# Mus musculus Mpzl3 (Myelin protein zero-like protein 3)

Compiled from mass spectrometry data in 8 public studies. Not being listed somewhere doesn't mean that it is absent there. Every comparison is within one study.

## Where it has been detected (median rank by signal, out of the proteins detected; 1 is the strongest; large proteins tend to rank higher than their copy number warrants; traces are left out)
paw skin  rank 3600 of 6900 (2 studies, 3500 to 3800)
brown adipose tissue  rank 4800 of 7900 (1 study)

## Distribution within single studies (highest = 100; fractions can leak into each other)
fractions of 4T1 cells: motile vesicles 100, small extracellular vesicles 40, blebbisomes 16, large extracellular vesicles 7, down to 2800 g pellet 6

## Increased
SGC-0946 vs DMSO [mouse CD8 T cells activated and expanded in culture for 8 days]: 1.7x (n=4)
bafilomycin A1 vs mock [MutuDC dendritic cell line from mouse]: 3.8x (n=3)
imiquimod with vehicle gel vs vehicle gel only [back skin of adult mice]: 1.5x (n=6)

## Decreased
Foxn1 overexpression vs GFP control, both in hypoxia [cultured mouse keratinocytes co-cultured with dermal fibroblasts]: 1.6x

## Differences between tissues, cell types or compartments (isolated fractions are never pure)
MoVes vs small EVs [extracellular vesicles from mouse 4T1 breast cancer cells]: 2.7x higher (n=3)
MoVes vs large EVs [extracellular vesicles from mouse 4T1 breast cancer cells]: 13x higher (n=3)